**Homo sapiens KIF17 Kinesin-like protein KIF17**

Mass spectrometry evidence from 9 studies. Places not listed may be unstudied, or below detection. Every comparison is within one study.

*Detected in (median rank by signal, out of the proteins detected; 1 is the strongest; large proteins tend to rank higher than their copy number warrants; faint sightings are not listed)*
  blastocyst  rank 2700 of 5800 (1 study)
  HEK293T cells  rank 4200 of 7000 (2 studies, 3500 to 4900)
  induced pluripotent stem cells  rank 5400 of 9600 (1 study)
  embryoid bodies  rank 5500 of 9500 (1 study)

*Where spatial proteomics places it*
  nucleus (UniProt gives cytoplasm and cytoskeleton)  NCI-H727 cells
  cytosol  HEK293 cells

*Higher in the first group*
  embryoid body differentiation vs undifferentiated stem cells [embryoid bodies differentiated from human H9 embryonic stem cells vs human H9 embryonic stem cells]: 1.4-fold (n=3)

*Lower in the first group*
  miR-34a vs negative control siRNA [human HEK293T cells]: 2.4-fold (n=5)
  abasic-modified miR-34a vs negative control siRNA [human HEK293T cells]: 2.2-fold (n=5)
  day 17 of differentiation vs day 0 [human induced pluripotent stem cells differentiated into keratinocytes in culture]: quantified only in Day 0 (n=5)
  day 3 of neuronal differentiation vs undifferentiated iPSCs [human KOLF2.1J iPSCs differentiated into neurons in culture]: 6.9-fold (n=5)

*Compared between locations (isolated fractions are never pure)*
  microsomes vs cell lysate [human HEK293T cells expressing cleavable epitope-tagged SEC61b]: 1.6-fold lower (n=3)